**Proteins in depleted malignant ascites from human ovarian cancer**

Cell-free malignant ascites is the fluid that builds up in the peritoneal cavity in advanced ovarian cancer. It was collected from patients, depleted of its most abundant proteins and analysed by label-free mass spectrometry. The fluid arises largely from leaky blood vessels, so it shares much of its content with plasma, but it also receives proteins from tumour and stromal cells in the peritoneum.

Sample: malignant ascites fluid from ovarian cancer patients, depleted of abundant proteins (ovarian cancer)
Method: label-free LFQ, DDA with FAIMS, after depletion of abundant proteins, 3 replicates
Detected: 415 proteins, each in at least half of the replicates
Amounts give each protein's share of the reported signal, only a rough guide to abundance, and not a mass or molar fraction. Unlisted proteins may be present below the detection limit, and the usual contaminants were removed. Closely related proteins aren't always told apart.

ALB, Albumin [P02768]	120000 ppm
C3, Complement C3 [P01024]	98000 ppm
HPX, Hemopexin [P02790]	62000 ppm
CFB, Complement factor B [P00751]	47000 ppm
GC, Vitamin D-binding protein [P02774]	35000 ppm
APOA1, Apolipoprotein A-I [P02647]	30000 ppm
CP, Ceruloplasmin [P00450]	29000 ppm
APOH, Beta-2-glycoprotein 1 [P02749]	29000 ppm
C4A, Complement C4-A [P0C0L4]	29000 ppm
SERPINA1, Alpha-1-antitrypsin [P01009]	26000 ppm
SERPINA3, Alpha-1-antichymotrypsin [P01011]	26000 ppm
FGA, Fibrinogen alpha chain [P02671]	23000 ppm
CFH, Complement factor H [P08603]	21000 ppm
AZGP1, Zinc-alpha-2-glycoprotein [P25311]	21000 ppm
A1BG, Alpha-1B-glycoprotein [P04217]	18000 ppm
LRG1, Leucine-rich alpha-2-glycoprotein [P02750]	18000 ppm
APOA4, Apolipoprotein A-IV [P06727]	16000 ppm
SERPINC1, Antithrombin-III [P01008]	16000 ppm
SERPING1, Plasma protease C1 inhibitor [P05155]	15000 ppm
F2, Prothrombin [P00734]	14000 ppm
HP, Haptoglobin [P00738]	14000 ppm
FN1, Fibronectin [P02751]	14000 ppm
ITIH4, ITIH4 protein [B7ZKJ8]	13000 ppm
APOB, Apolipoprotein B-100 [P04114]	13000 ppm
APOA2, Apolipoprotein A-II [P02652]	12000 ppm
AHSG, Alpha-2-HS-glycoprotein [P02765]	11000 ppm
A2M, Alpha-2-macroglobulin [P01023]	11000 ppm
KNG1, Kininogen-1 [P01042]	10000 ppm
PLG, Plasminogen [P00747]	10000 ppm
TTR, Transthyretin [P02766]	8300 ppm
VTN, Vitronectin [P04004]	7200 ppm
AMBP, Protein AMBP [P02760]	6800 ppm
C4BPA, C4b-binding protein alpha chain [P04003]	6300 ppm
GSN, Gelsolin [P06396]	5600 ppm
CFI, Complement factor I [P05156]	5500 ppm
FGG, Fibrinogen gamma chain [P02679]	5400 ppm
TF, Serotransferrin [P02787]	5100 ppm
FGB, Fibrinogen beta chain [P02675]	5000 ppm
ITIH2, Inter-alpha-trypsin inhibitor heavy chain H2 [P19823]	4700 ppm
ITIH1, Inter-alpha-trypsin inhibitor heavy chain H1 [P19827]	4700 ppm
SERPINF1, Pigment epithelium-derived factor [P36955]	4400 ppm
COL1A1, Collagen alpha-1(I) chain [P02452]	4100 ppm
APOE, Apolipoprotein E [P02649]	3800 ppm
C7, Complement component C7 [P10643]	3700 ppm
AFM, Afamin [P43652]	3600 ppm
C6, Complement component C6 [P13671]	3400 ppm
CLU, Clusterin [P10909]	3200 ppm
HRG, Histidine-rich glycoprotein [P04196]	3000 ppm
IGHG1, Immunoglobulin heavy constant gamma 1 [P01857]	2800 ppm
IGHG3, Immunoglobulin heavy constant gamma 3 [P01860]	2800 ppm
SERPINA6, Corticosteroid-binding globulin [P08185]	2700 ppm
FCGBP, IgGFc-binding protein [Q9Y6R7]	2600 ppm
KLKB1, Plasma kallikrein [P03952]	2500 ppm
C9, Complement component C9 [P02748]	2400 ppm
C1R, Complement C1r subcomponent [P00736]	2300 ppm
AGT, Angiotensinogen [P01019]	2300 ppm
PGLYRP2, N-acetylmuramoyl-L-alanine amidase [Q96PD5]	2200 ppm
APCS, Serum amyloid P-component [P02743]	2200 ppm
IGLL5/IGLC1, Immunoglobulin lambda-like polypeptide 5 [B9A064]	2100 ppm
C8A, Complement component C8 alpha chain [P07357]	2100 ppm
F12, Coagulation factor XII [P00748]	2100 ppm
LUM, Lumican [P51884]	1900 ppm
ORM1, Alpha-1-acid glycoprotein 1 [P02763]	1800 ppm
PROS1, Vitamin K-dependent protein S [P07225]	1800 ppm
C5, Complement C5 [P01031]	1500 ppm
C1S, Complement C1s subcomponent [P09871]	1500 ppm
ORM2, Alpha-1-acid glycoprotein 2 [P19652]	1500 ppm
ITIH3, Inter-alpha-trypsin inhibitor heavy chain H3 [Q06033]	1500 ppm
C1QC, Complement C1q subcomponent subunit C [P02747]	1500 ppm
HABP2, Factor VII-activating protease [Q14520]	1300 ppm
C4BPB, C4b-binding protein beta chain [P20851]	1300 ppm
CFHR1, Complement factor H-related protein 1 [Q03591]	1300 ppm
ACTG1/ACTB, Actin, cytoplasmic 2 [P63261]	1200 ppm
IGHM, Immunoglobulin heavy constant mu [P01871]	1200 ppm
TIMP1, Metalloproteinase inhibitor 1 [P01033]	1200 ppm
SAA4, Serum amyloid A-4 protein [P35542]	1100 ppm
HSPG2, Basement membrane-specific heparan sulfate proteoglycan core protein [P98160]	1100 ppm
APOC1, Apolipoprotein C-I [P02654]	1100 ppm
SERPINF2, Alpha-2-antiplasmin [P08697]	1100 ppm
IGHA1, Immunoglobulin heavy constant alpha 1 [P01876]	1000 ppm
FBLN1, Fibulin-1 [P23142]	1000 ppm
IGLC2, Immunoglobulin lambda constant 2 [P0DOY2]	1000 ppm
C1QB, Complement C1q subcomponent subunit B [P02746]	990 ppm
ECM1, Extracellular matrix protein 1 [Q16610]	950 ppm
SERPIND1, Heparin cofactor 2 [P05546]	920 ppm
APOC3, Apolipoprotein C-III [P02656]	820 ppm
PON1, Serum paraoxonase/arylesterase 1 [P27169]	790 ppm
EFEMP1, EGF-containing fibulin-like extracellular matrix protein 1 [Q12805]	770 ppm
APOD, Apolipoprotein D [P05090]	760 ppm
LGALS3BP, Galectin-3-binding protein [Q08380]	760 ppm
CD14, Monocyte differentiation antigen CD14 [P08571]	760 ppm
RBP4, Retinol-binding protein 4 [P02753]	740 ppm
POSTN, Periostin [Q15063]	670 ppm
CRP, C-reactive protein [P02741]	660 ppm
IGHG2, Immunoglobulin heavy constant gamma 2 [P01859]	650 ppm
S100A8, Protein S100-A8 [P05109]	640 ppm
COL3A1, Collagen alpha-1(III) chain [P02461]	620 ppm
COMP, Cartilage oligomeric matrix protein [P49747]	600 ppm
PZP, Pregnancy zone protein [P20742]	600 ppm
C1QA, Complement C1q subcomponent subunit A [P02745]	590 ppm
ATRN, Attractin [O75882]	590 ppm
SERPINA7, Thyroxine-binding globulin [P05543]	580 ppm
COL1A2, Collagen alpha-2(I) chain [P08123]	560 ppm
C8B, Complement component C8 beta chain [P07358]	550 ppm
F13B, Coagulation factor XIII B chain [P05160]	550 ppm
C8G, Complement component C8 gamma chain [P07360]	540 ppm
CD163, Scavenger receptor cysteine-rich type 1 protein M130 [Q86VB7]	540 ppm
CST3, Cystatin-C [P01034]	510 ppm
VCAN, Versican core protein [P13611]	490 ppm
CFHR2, Complement factor H-related protein 2 [P36980]	470 ppm
VWF, von Willebrand factor [P04275]	460 ppm
PRG4, Proteoglycan 4 [Q92954]	430 ppm
IGFALS, Insulin-like growth factor-binding protein complex acid labile subunit [P35858]	410 ppm
SPARC, SPARC [P09486]	400 ppm
C4B, Complement C4-B [P0C0L5]	390 ppm
COL6A3, Collagen alpha-3(VI) chain [P12111]	380 ppm
LPA, Apolipoprotein(a) [P08519]	380 ppm
F11, Coagulation factor XI [P03951]	370 ppm
CFHR3, Complement factor H-related protein 3 [Q02985]	370 ppm
IGFBP2, Insulin-like growth factor-binding protein 2 [P18065]	360 ppm
FSTL1, Follistatin-related protein 1 [Q12841]	340 ppm
SERPINA4, Kallistatin [P29622]	330 ppm
CFD, Complement factor D [P00746]	320 ppm
CPN1, Carboxypeptidase N catalytic chain [P15169]	320 ppm
LYVE1, Lymphatic vessel endothelial hyaluronic acid receptor 1 [Q9Y5Y7]	320 ppm
FCN3, Ficolin-3 [O75636]	310 ppm
CD44, CD44 antigen [P16070]	310 ppm
CPN2, Carboxypeptidase N subunit 2 [P22792]	300 ppm
S100A9, Protein S100-A9 [P06702]	300 ppm
COL6A1, Collagen alpha-1(VI) chain [P12109]	290 ppm
COL5A1, Collagen alpha-1(V) chain [P20908]	280 ppm
APOM, Apolipoprotein M [O95445]	280 ppm
PI16, Peptidase inhibitor 16 [Q6UXB8]	270 ppm
PTGDS, Prostaglandin-H2 D-isomerase [P41222]	270 ppm
HGFAC, Hepatocyte growth factor activator serine protease [Q04756]	270 ppm
CFP, Properdin [P27918]	250 ppm
HBB/HBD, Hemoglobin subunit beta [P68871]	250 ppm
MXRA5, Matrix-remodeling-associated protein 5 [Q9NR99]	240 ppm
BTD, Biotinidase [P43251]	240 ppm
LCP1, Plastin-2 [P13796]	230 ppm
CLEC3B, Tetranectin [P05452]	230 ppm
MST1, Hepatocyte growth factor-like protein [P26927]	220 ppm, found in 2 of 3
FETUB, Fetuin-B [Q9UGM5]	220 ppm
ENPP2, Autotaxin [Q13822]	220 ppm
C1RL, Complement C1r subcomponent-like protein [Q9NZP8]	210 ppm
F9, Coagulation factor IX [P00740]	210 ppm
SELENOP, Selenoprotein P [P49908]	210 ppm
IGKC, Immunoglobulin kappa constant [P01834]	210 ppm, found in 2 of 3
C2, Complement C2 [P06681]	200 ppm
HBA1, Hemoglobin subunit alpha [P69905]	200 ppm
LAMB1, Laminin subunit beta-1 [P07942]	190 ppm
F10, Coagulation factor X [P00742]	190 ppm
CFHR5, Complement factor H-related protein 5 [Q9BXR6]	190 ppm
APOL1, Apolipoprotein L1 [O14791]	190 ppm
IGHA2, Immunoglobulin heavy constant alpha 2 (A2m marker) [A0A0G2JMB2]	180 ppm
SVEP1, Sushi, von Willebrand factor type A, EGF and pentraxin domain-containing protein 1 [Q4LDE5]	180 ppm
MSLN, Mesothelin [Q13421]	180 ppm
CD5L, CD5 antigen-like [O43866]	170 ppm
IGFBP3, Insulin-like growth factor-binding protein 3 [P17936]	170 ppm
ABI3BP, Target of Nesh-SH3 [Q7Z7G0]	170 ppm
JCHAIN, Immunoglobulin J chain [P01591]	170 ppm
SERPINA10, Protein Z-dependent protease inhibitor [Q9UK55]	170 ppm
SOD3, Extracellular superoxide dismutase [Cu-Zn] [P08294]	170 ppm
QSOX1, Sulfhydryl oxidase 1 [O00391]	170 ppm
CTSB, Cathepsin B [P07858]	170 ppm
FCGR3B, Low affinity immunoglobulin gamma Fc region receptor III-B [O75015]	170 ppm
MBL2, Mannose-binding protein C [P11226]	160 ppm
FTL, Ferritin light chain [P02792]	160 ppm
CPB2, Carboxypeptidase B2 [Q96IY4]	160 ppm
MASP1, Mannan-binding lectin serine protease 1 [P48740]	160 ppm
MMP2, 72 kDa type IV collagenase [P08253]	160 ppm
APOF, Apolipoprotein F [Q13790]	160 ppm
APOC2, Apolipoprotein C-II [P02655]	150 ppm
SHBG, Sex hormone-binding globulin [P04278]	150 ppm
GP1BA, Platelet glycoprotein Ib alpha chain [P07359]	150 ppm
PLTP, Phospholipid transfer protein [P55058]	150 ppm
LCAT, Phosphatidylcholine-sterol acyltransferase [P04180]	150 ppm
VSIG4, V-set and immunoglobulin domain-containing protein 4 [Q9Y279]	150 ppm
GPLD1, Phosphatidylinositol-glycan-specific phospholipase D [P80108]	140 ppm
VASN, Vasorin [Q6EMK4]	140 ppm
SSC5D, Soluble scavenger receptor cysteine-rich domain-containing protein SSC5D [A1L4H1]	140 ppm
ALDOA, Fructose-bisphosphate aldolase A [P04075]	140 ppm
IGFBP4, Insulin-like growth factor-binding protein 4 [P22692]	140 ppm
PCOLCE, Procollagen C-endopeptidase enhancer 1 [Q15113]	140 ppm
IGFBP6, Insulin-like growth factor-binding protein 6 [P24592]	140 ppm
TNC, Tenascin [P24821]	130 ppm
SELL, L-selectin [P14151]	130 ppm
FTH1, Ferritin heavy chain [P02794]	130 ppm
H4C1, Histone H4 [P62805]	120 ppm, found in 2 of 3
ANG, Angiogenin [P03950]	120 ppm
CDH5, Cadherin-5 [P33151]	120 ppm
LAMC1, Laminin subunit gamma-1 [P11047]	120 ppm
CTSZ, Cathepsin Z [A0A7P0T9G9]	110 ppm
RNASE1, Ribonuclease pancreatic [P07998]	110 ppm
NID2, Nidogen-2 [Q14112]	110 ppm
ADIPOQ, Adiponectin [Q15848]	110 ppm
LTF, Lactotransferrin [P02788]	110 ppm
GRN, Progranulin [P28799]	110 ppm
VCAM1, Vascular cell adhesion protein 1 [P19320]	100 ppm
THBS2, Thrombospondin-2 [P35442]	100 ppm
TMSB4X, Thymosin beta-4 [P62328]	100 ppm, found in 2 of 3
CA1, Carbonic anhydrase 1 [P00915]	95 ppm, found in 2 of 3
SPARCL1, SPARC-like protein 1 [Q14515]	95 ppm
GAPDH, Glyceraldehyde-3-phosphate dehydrogenase [P04406]	94 ppm
NUCB1, Nucleobindin-1 [Q02818]	94 ppm
CFHR4, Complement factor H-related protein 4 [Q92496]	92 ppm
PROC, Vitamin K-dependent protein C [P04070]	92 ppm
TGFBI, Transforming growth factor-beta-induced protein ig-h3 [Q15582]	91 ppm
LTBP2, Latent-transforming growth factor beta-binding protein 2 [Q14767]	88 ppm
TPI1, Triosephosphate isomerase [P60174]	87 ppm
LBP, Lipopolysaccharide-binding protein [P18428]	84 ppm
CHI3L1, Chitinase-3-like protein 1 [P36222]	83 ppm
CALR, Calreticulin [P27797]	83 ppm
DSP, Desmoplakin [P15924]	83 ppm, found in 2 of 3
COL5A2, Collagen alpha-2(V) chain [P05997]	83 ppm
CNDP1, Beta-Ala-His dipeptidase [Q96KN2]	79 ppm
COL18A1, Collagen alpha-1(XVIII) chain [P39060]	77 ppm
PSAP, Prosaposin [P07602]	77 ppm
LYZ, Lysozyme C [P61626]	76 ppm
FBN1, Fibrillin-1 [P35555]	76 ppm
BCHE, Cholinesterase [P06276]	75 ppm, found in 2 of 3
DEFA3/DEFA1, Neutrophil defensin 3 [P59666]	74 ppm
F5, Coagulation factor V [P12259]	74 ppm
LAMA2, Laminin subunit alpha-2 [P24043]	73 ppm
GOLM1, Golgi membrane protein 1 [Q8NBJ4]	72 ppm
PVR, Poliovirus receptor [P15151]	72 ppm
MSN, Moesin [P26038]	70 ppm
IGKV3D-11/IGKV3-11, Immunoglobulin kappa variable 3D-11 [A0A0A0MRZ8]	70 ppm
MCAM, Cell surface glycoprotein MUC18 [P43121]	68 ppm
HSPA5, Endoplasmic reticulum chaperone BiP [P11021]	68 ppm
TNXB, Tenascin-X [P22105]	67 ppm
VIM, Vimentin [P08670]	64 ppm
PROZ, Vitamin K-dependent protein Z [P22891]	64 ppm
PLXDC2, Plexin domain-containing protein 2 [Q6UX71]	64 ppm
YWHAZ, 14-3-3 protein zeta/delta [P63104]	64 ppm
CSF1R, Macrophage colony-stimulating factor 1 receptor [P07333]	62 ppm
CHL1, Neural cell adhesion molecule L1-like protein [A0A087X0M8]	62 ppm
CAT, Catalase [P04040]	61 ppm
IGKV3-20, Immunoglobulin kappa variable 3-20 [P01619]	61 ppm, found in 2 of 3
TXN, Thioredoxin [P10599]	60 ppm
PPIA, Peptidyl-prolyl cis-trans isomerase A [P62937]	59 ppm
CD248, Endosialin [Q9HCU0]	58 ppm
HSP90AA1, Heat shock protein HSP 90-alpha [P07900]	57 ppm
ICAM1, Intercellular adhesion molecule 1 [P05362]	57 ppm
EMILIN2, EMILIN-2 [Q9BXX0]	56 ppm
LRP1, Prolow-density lipoprotein receptor-related protein 1 [Q07954]	55 ppm
TFRC, Transferrin receptor protein 1 [P02786]	54 ppm
NPC2, NPC intracellular cholesterol transporter 2 [P61916]	54 ppm
CRISP3, Cysteine-rich secretory protein 3 [P54108]	54 ppm
PRAP1, Proline-rich acidic protein 1 [Q96NZ9]	53 ppm
THBS4, Thrombospondin-4 [P35443]	51 ppm
PKM, Pyruvate kinase PKM [P14618]	50 ppm
GPX3, Glutathione peroxidase 3 [P22352]	50 ppm
APOC4, Apolipoprotein C-IV [P55056]	50 ppm, found in 2 of 3
ENO1, Alpha-enolase [P06733]	49 ppm
FCGR3A, Low affinity immunoglobulin gamma Fc region receptor III-A [P08637]	48 ppm
HPR, Haptoglobin-related protein [P00739]	47 ppm, found in 2 of 3
CD93, Complement component C1q receptor [Q9NPY3]	47 ppm
LGALS1, Galectin-1 [P09382]	46 ppm
MARCO, Macrophage receptor MARCO [Q9UEW3]	46 ppm
MASP2, Mannan-binding lectin serine protease 2 [O00187]	46 ppm
ALCAM, CD166 antigen [Q13740]	45 ppm
BASP1, Brain acid soluble protein 1 [P80723]	44 ppm
DBH, Dopamine beta-hydroxylase [P09172]	44 ppm
FBLN2, Fibulin-2 [P98095]	43 ppm
CRTAC1, Cartilage acidic protein 1 [Q9NQ79]	42 ppm
IGKV4-1, Immunoglobulin kappa variable 4-1 [P06312]	42 ppm
LILRA3, Leukocyte immunoglobulin-like receptor subfamily A member 3 [Q8N6C8]	41 ppm
SPON1, Spondin-1 [Q9HCB6]	40 ppm
AGRN, Agrin [O00468]	40 ppm
TPM3, Tropomyosin alpha-3 chain [P06753]	37 ppm
IGFBP7, Insulin-like growth factor-binding protein 7 [Q16270]	37 ppm
PEPD, Xaa-Pro dipeptidase [P12955]	37 ppm, found in 2 of 3
SPP1, Osteopontin [P10451]	36 ppm, found in 2 of 3
HSPA8, Heat shock cognate 71 kDa protein [P11142]	35 ppm
ISLR, Immunoglobulin superfamily containing leucine-rich repeat protein [O14498]	35 ppm
VNN1, Pantetheinase [O95497]	35 ppm
DCN, Decorin [P07585]	35 ppm
LAMA4, Laminin subunit alpha-4 [Q16363]	34 ppm
CA2, Carbonic anhydrase 2 [P00918]	34 ppm, found in 2 of 3
PROCR, Endothelial protein C receptor [Q9UNN8]	34 ppm
LDHB, L-lactate dehydrogenase B chain [P07195]	33 ppm
SAA1, Serum amyloid A-1 protein [P0DJI8]	33 ppm, found in 2 of 3
CLEC11A, C-type lectin domain family 11 member A [Q9Y240]	32 ppm
ANXA2, Annexin A2 [P07355]	32 ppm
RARRES2, Retinoic acid receptor responder protein 2 [Q99969]	32 ppm
PODXL, Podocalyxin [O00592]	32 ppm, found in 2 of 3
THBS1, Thrombospondin-1 [P07996]	32 ppm
IGHV3-7/IGHV3-21/IGHV3-48/…, Immunoglobulin heavy variable 3-7 [P01780]	32 ppm
TIMP2, Metalloproteinase inhibitor 2 [P16035]	31 ppm, found in 2 of 3
TGOLN2, Trans-Golgi network integral membrane protein 2 [O43493]	31 ppm
ADAMTS13, A disintegrin and metalloproteinase with thrombospondin motifs 13 [Q76LX8]	31 ppm
MPO, Myeloperoxidase [P05164]	30 ppm, found in 2 of 3
LTBP1, Latent-transforming growth factor beta-binding protein 1 [Q14766]	30 ppm
NCAM1, Neural cell adhesion molecule 1 [P13591]	29 ppm
DSG2, Desmoglein-2 [Q14126]	28 ppm
CTBS, Di-N-acetylchitobiase [Q01459]	28 ppm
TKT, Transketolase [P29401]	28 ppm
PRDX1, Peroxiredoxin-1 [Q06830]	28 ppm, found in 2 of 3
CD59, CD59 glycoprotein [P13987]	28 ppm
CCDC80, Coiled-coil domain-containing protein 80 [Q76M96]	27 ppm
ANPEP, Aminopeptidase N [P15144]	27 ppm
FGL2, Fibroleukin [Q14314]	26 ppm
HLA-A, HLA class I histocompatibility antigen, A alpha chain [P04439]	26 ppm
SPP2, Secreted phosphoprotein 24 [Q13103]	25 ppm, found in 2 of 3
GGH, Gamma-glutamyl hydrolase [Q92820]	25 ppm
PTPRJ, Receptor-type tyrosine-protein phosphatase eta [Q12913]	25 ppm
BCAM, Basal cell adhesion molecule [P50895]	25 ppm
OAF, Out at first protein homolog [Q86UD1]	24 ppm
PTK7, Inactive tyrosine-protein kinase 7 [Q13308]	24 ppm
PGAM1, Phosphoglycerate mutase 1 [P18669]	23 ppm
CDH6, Cadherin-6 [P55285]	22 ppm
FABP5, Fatty acid-binding protein 5 [Q01469]	22 ppm
CD55, Complement decay-accelerating factor [P08174]	22 ppm, found in 2 of 3
PFN1, Profilin-1 [P07737]	22 ppm, found in 2 of 3
OLFM1, Noelin [Q99784]	22 ppm, found in 2 of 3
HTRA1, Serine protease HTRA1 [Q92743]	22 ppm
LOX, Protein-lysine 6-oxidase [P28300]	22 ppm
S100A4, Protein S100-A4 [P26447]	22 ppm
CCL14, C-C motif chemokine 14 [Q16627]	21 ppm
NRP1, Neuropilin-1 [O14786]	21 ppm, found in 2 of 3
OLFML3, Olfactomedin-like protein 3 [Q9NRN5]	21 ppm
HSP90AB1, Heat shock protein HSP 90-beta [P08238]	21 ppm
DMKN, Dermokine [Q6E0U4]	20 ppm
APMAP, Adipocyte plasma membrane-associated protein [Q9HDC9]	20 ppm, found in 2 of 3
ASGR2, Asialoglycoprotein receptor 2 [P07307]	20 ppm, found in 2 of 3
LMAN2, Vesicular integral-membrane protein VIP36 [Q12907]	20 ppm
CFL1, Cofilin-1 [P23528]	19 ppm
SLPI, Antileukoproteinase [P03973]	19 ppm, found in 2 of 3
PTPRG, Receptor-type tyrosine-protein phosphatase gamma [P23470]	19 ppm
CILP, Cartilage intermediate layer protein 1 [O75339]	19 ppm, found in 2 of 3
AEBP1, Adipocyte enhancer-binding protein 1 [Q8IUX7]	19 ppm
NID1, Nidogen-1 [P14543]	19 ppm
ACTN4, Alpha-actinin-4 [O43707]	18 ppm, found in 2 of 3
AXL, Tyrosine-protein kinase receptor UFO [P30530]	18 ppm
LGALS3, Galectin-3 [P17931]	17 ppm
CST6, Cystatin-M [Q15828]	17 ppm
PEBP4, Phosphatidylethanolamine-binding protein 4 [Q96S96]	17 ppm
RNASE4, Ribonuclease 4 [P34096]	16 ppm
BST1, ADP-ribosyl cyclase/cyclic ADP-ribose hydrolase 2 [Q10588]	16 ppm
LMNA, Prelamin-A/C [P02545]	16 ppm
IL6ST, Interleukin-6 receptor subunit beta [P40189]	16 ppm
MIF, Macrophage migration inhibitory factor [P14174]	16 ppm, found in 2 of 3
COL6A2, Collagen alpha-2(VI) chain [P12110]	15 ppm
MB, Myoglobin [P02144]	15 ppm
GLIPR2, Golgi-associated plant pathogenesis-related protein 1 [Q9H4G4]	15 ppm
COL12A1, Collagen alpha-1(XII) chain [Q99715]	15 ppm
CTHRC1, Collagen triple helix repeat-containing protein 1 [Q96CG8]	15 ppm
GSTO1, Glutathione S-transferase omega-1 [P78417]	15 ppm, found in 2 of 3
IGF2, Insulin-like growth factor 2 [P01344]	14 ppm
RARRES1, Retinoic acid receptor responder protein 1 [P49788]	14 ppm, found in 2 of 3
PDIA3, Protein disulfide-isomerase A3 [P30101]	14 ppm
PGLYRP1, Peptidoglycan recognition protein 1 [O75594]	14 ppm
P4HB, Protein disulfide-isomerase [H0Y3Z3]	14 ppm
BLVRB, Flavin reductase (NADPH) [P30043]	13 ppm, found in 2 of 3
RCN1, Reticulocalbin-1 [Q15293]	13 ppm
LDHA, L-lactate dehydrogenase A chain [P00338]	13 ppm, found in 2 of 3
GSTP1, Glutathione S-transferase P [P09211]	13 ppm
F13A1, Coagulation factor XIII A chain [P00488]	13 ppm, found in 2 of 3
EEF1A1P5/EEF1A1/EEF1A2, Putative elongation factor 1-alpha-like 3 [Q5VTE0]	13 ppm, found in 2 of 3
SFRP4, Secreted frizzled-related protein 4 [Q6FHJ7]	13 ppm, found in 2 of 3
PXDN, Peroxidasin homolog [Q92626]	13 ppm
DKK3, Dickkopf-related protein 3 [Q9UBP4]	12 ppm
IGFBP5, Insulin-like growth factor-binding protein 5 [P24593]	12 ppm
AOC3, Amine oxidase [copper-containing] 3 [Q16853]	12 ppm
NOTCH2, Neurogenic locus notch homolog protein 2 [Q04721]	12 ppm
CNTN1, Contactin-1 [Q12860]	12 ppm
PGK1, Phosphoglycerate kinase 1 [P00558]	12 ppm, found in 2 of 3
CLSTN1, Calsyntenin-1 [O94985]	12 ppm
GM2A, Ganglioside GM2 activator [P17900]	11 ppm, found in 2 of 3
DPEP2, Dipeptidase 2 [Q9H4A9]	11 ppm, found in 2 of 3
ROBO4, Roundabout homolog 4 [Q8WZ75]	11 ppm, found in 2 of 3
FSTL3, Follistatin-related protein 3 [O95633]	11 ppm
NRCAM, Neuronal cell adhesion molecule [Q92823]	10 ppm
ITGB1, Integrin beta-1 [P05556]	10 ppm
GPC1, Glypican-1 [P35052]	10 ppm
THY1, Thy-1 membrane glycoprotein [P04216]	10 ppm, found in 2 of 3
LGALS7, Galectin-7 [P47929]	10 ppm
HSP90B1, Endoplasmin [P14625]	10 ppm
IGKV1-33/IGKV1D-33, Immunoglobulin kappa variable 1-33 [P01594]	10 ppm, found in 2 of 3
OGN, Mimecan [P20774]	9.9 ppm, found in 2 of 3
CTSS, Cathepsin S [P25774]	9.7 ppm
ENG, Endoglin [P17813]	9.7 ppm, found in 2 of 3
SIGLEC14/SIGLEC5, Sialic acid-binding Ig-like lectin 14 [Q08ET2]	9.6 ppm
PLXNB2, Plexin-B2 [O15031]	9.5 ppm
RNASET2, Ribonuclease T2 [O00584]	9.5 ppm, found in 2 of 3
IGF2R, Cation-independent mannose-6-phosphate receptor [P11717]	9.4 ppm
GNPTG, N-acetylglucosamine-1-phosphotransferase subunit gamma [Q9UJJ9]	9.3 ppm, found in 2 of 3
TUBB/TUBB2B/TUBB2A/…, Tubulin beta chain [P07437]	8.9 ppm, found in 2 of 3
STC2, Stanniocalcin-2 [O76061]	8.9 ppm, found in 2 of 3
CTSD, Cathepsin D [P07339]	8.8 ppm, found in 2 of 3
CHRDL2, Chordin-like protein 2 [Q6WN34]	8.8 ppm, found in 2 of 3
YWHAG, 14-3-3 protein gamma [P61981]	8.8 ppm, found in 2 of 3
RNASE7, Ribonuclease 7 [Q9H1E1]	8.6 ppm, found in 2 of 3
PTPRF, Receptor-type tyrosine-protein phosphatase F [P10586]	8.4 ppm
NEO1, Neogenin [Q92859]	8.4 ppm
PRKCSH, Glucosidase 2 subunit beta [P14314]	8.3 ppm
RPLP2, Large ribosomal subunit protein P2 [P05387]	8.2 ppm
CAMP, Cathelicidin antimicrobial peptide [P49913]	8.1 ppm, found in 2 of 3
H6PD, GDH/6PGL endoplasmic bifunctional protein [O95479]	8.1 ppm, found in 2 of 3
PPIB, Peptidyl-prolyl cis-trans isomerase B [P23284]	8 ppm, found in 2 of 3
SERPINE1, Plasminogen activator inhibitor 1 [P05121]	7.9 ppm, found in 2 of 3
IGKV1D-39/IGKV1-39/IGKV1-12/…, Immunoglobulin kappa variable 1D-39 [P04432]	7.4 ppm, found in 2 of 3
MEGF8, Multiple epidermal growth factor-like domains protein 8 [Q7Z7M0]	7.3 ppm, found in 2 of 3
PTX3, Pentraxin-related protein PTX3 [P26022]	7.2 ppm, found in 2 of 3
MARCKS, Myristoylated alanine-rich C-kinase substrate [P29966]	6.9 ppm, found in 2 of 3
SLC38A10, Solute carrier family 38 member 10 [Q9HBR0]	6.9 ppm, found in 2 of 3
NOTCH3, Neurogenic locus notch homolog protein 3 [Q9UM47]	6.9 ppm
EEF2, Elongation factor 2 [P13639]	6.8 ppm, found in 2 of 3
CALU, Calumenin [O43852]	6.4 ppm, found in 2 of 3
LAIR1, Leukocyte-associated immunoglobulin-like receptor 1 [Q6GTX8]	6.3 ppm, found in 2 of 3
CPXM1, Probable carboxypeptidase X1 [Q96SM3]	6.3 ppm, found in 2 of 3
FAM3C, Protein FAM3C [Q92520]	6.1 ppm, found in 2 of 3
SEZ6L2, Seizure 6-like protein 2 [Q6UXD5]	4.8 ppm, found in 2 of 3
PTMA, Prothymosin alpha [P06454]	3.2 ppm, found in 2 of 3

Plasma proteins dominate, including complement, apolipoproteins, acute-phase serpins and haptoglobin. Unlike serum, the fluid contains the fibrinogen alpha, beta and gamma chains. Collagen alpha-1(I), laminin beta-1 and thrombospondin-4 point to extracellular matrix from the peritoneal tissue.